MGAL_10B033442 (Heterogeneous nuclear ribonucleoprotein R) in Mytilus galloprovincialis

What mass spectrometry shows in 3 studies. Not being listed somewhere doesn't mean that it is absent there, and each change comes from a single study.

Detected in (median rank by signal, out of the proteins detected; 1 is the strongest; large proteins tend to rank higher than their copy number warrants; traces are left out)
- gill [#50 of 3600 (1 study)]
- hemocytes [#73 of 1100 (1 study)]
- oocytes [#170 of 2700 (1 study)]